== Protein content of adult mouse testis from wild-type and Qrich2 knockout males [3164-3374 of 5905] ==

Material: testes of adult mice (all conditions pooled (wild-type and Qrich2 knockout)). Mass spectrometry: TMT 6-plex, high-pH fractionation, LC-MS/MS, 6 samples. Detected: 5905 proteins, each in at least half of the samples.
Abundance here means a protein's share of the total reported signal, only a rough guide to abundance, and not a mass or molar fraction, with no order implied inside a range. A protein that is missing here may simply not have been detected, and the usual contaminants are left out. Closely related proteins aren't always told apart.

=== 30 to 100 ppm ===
• 1700013G24Rik
• 1700020N15Rik
• Aaas
• Abcb6
• Ace3
• Add3
• Adnp
• Ado
• Afm
• Agpat1
• Ahcyl1
• Aip
• Alg1
• Angel2
• Anp32b
• Atp5me
• Brat1
• Brd10
• Btf3l4
• Cab39l
• Caprin2
• Capza1
• Catsperg2/Catsperg1
• Ccdc47
• Ccdc63
• Cenpc
• Cep112
• Cfap206
• Chmp1b2/Chmp1b1
• Chmp3
• Chtop
• Ciao1
• Cip2a
• Cit
• Clp1
• Cnot9
• Copz1
• Ctc1
• Cyth2
• Dag1
• Dcaf6
• Ddb2
• Denr
• Deup1
• Dhrs11
• Dmrtb1
• Dnai3
• Dnaja3
• Dnajc19
• Dpy30
• Eno4
• Entpd1
• Ergic1
• Exoc3
• Exosc5
• Fcho2
• Fen1
• Fibp
• Fscn1
• Fth1
• Fuca1
• Gdpgp1
• Gga3
• Glmp
• Gnai3
• Gng5
• Gnpnat1
• Gosr1
• Gpatch11
• Gpc4
• Gtf2f1
• Gtf2h4
• H1-1
• H2-K1
• Haus4
• Hip1
• Hook3
• Ighm
• Inha
• Inhca
• Ints3
• Iqank1
• Iqgap2
• Kdsr
• Kif1b
• Kif21a
• Kifc3
• Lama4
• Larp4b
• Lpgat1
• Lypla1
• Lyzl4
• Map2k4
• Mbnl1/Mbnl2
• Med4
• Memo1
• Mff
• Mfge8
• Mgat4d
• Mif4gd
• Moap1
• Mon2
• Morf4l1
• Mpc1
• Mrpl39
• Mrps22
• Msra
• Mt2
• Nat10
• Ndufa6
• Ndufv3
• Nek1
• Nemf
• Nipsnap3a
• Nme8
• Nol6
• Nol8
• Nqo1
• Nubp1
• Nucks1
• Numb
• Nup35
• Pacsin2
• Pbdc1
• Pcid2
• Pcnt
• Pde6d
• Pde8a
• Pea15
• Pfkfb3
• Phrf1
• Pi4k2b
• Pik3r4
• Pisd
• Poglut3
• Pomt2
• Ppil4
• Ppip5k2
• Ppp1r21
• Ppp2r2d
• Prkdc
• Prpf38b
• Psmc3ip
• Ptpre
• R3hcc1
• Rabepk
• Rabgap1l
• Ralbp1
• Rbm15
• Rdh14
• Recql
• Rheb
• Rmc1
• Rnf220
• Rpl18
• Rpl24
• Rpl36a
• Rpl7
• Rprd1a
• Rptor
• Rtn4ip1
• Rwdd4
• S100a6
• Samd4b
• Scrn3
• Serpina5
• Slc25a11
• Slc33a1
• Slu7
• Sod3
• Sorbs1
• Spata33
• Sphk2
• Spmip4
• Sptb
• Sptlc2
• Srm
• Ssr1
• St6galnac2
• Stk38
• Sufu
• Synm
• Tbc1d9b
• Tdrd5
• Tex22
• Thumpd3
• Tmco2
• Tmem38b
• Tmsb15b1
• Toe1
• Trip11
• Tssk1b
• Tuba4a
• Uba5
• Ube2h
• Ubxn11
• Upf3a
• Uqcc2
• Usp10
• Usp39
• Vkorc1l1
• Vps36
• Vta1
• Vtn
• Wdhd1
• Wdr7
• Yme1l1
• Zcchc8
• Zfp217
• Zfyve19
• Znrf4